Solanum lycopersicum Heat shock 70 kDa protein, mitochondrial (LOC101267273)

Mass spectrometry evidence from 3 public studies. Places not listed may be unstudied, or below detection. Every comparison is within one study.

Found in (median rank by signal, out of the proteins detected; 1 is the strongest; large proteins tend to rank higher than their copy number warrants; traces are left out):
leaf [rank 30 of 2100 (1 study)]
stamen [rank 41 of 2100 (1 study)]

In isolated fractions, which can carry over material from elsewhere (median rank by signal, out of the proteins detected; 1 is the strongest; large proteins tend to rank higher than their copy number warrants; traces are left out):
phloem exudate [rank 370 of 1900 (1 study)]